Title: Caenorhabditis elegans AAA+ ATPase domain-containing protein (C10G11.8)

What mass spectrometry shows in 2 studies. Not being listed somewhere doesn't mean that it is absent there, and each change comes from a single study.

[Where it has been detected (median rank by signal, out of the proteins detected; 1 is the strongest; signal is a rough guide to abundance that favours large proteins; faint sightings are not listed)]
* young adult | no. 3600 of 5400 (1 study)

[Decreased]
* cisplatin (300 ug/ml, 6 h) vs untreated — 1-day-old adult Caenorhabditis elegans wild-type worms — 1.4x (n=4)
* cisplatin (300 ug/ml, 6 h) vs untreated, in sek-1 mutants — 1-day-old adult Caenorhabditis elegans sek-1 mutant worms — 1.5x (n=4)

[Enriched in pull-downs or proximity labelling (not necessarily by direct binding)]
* TurboID::PRG-1 pull-down vs TurboID::PIE-1 3'UTR control — TurboID proximity-labelling pull-downs from adult Caenorhabditis elegans — 5.6x (n=3)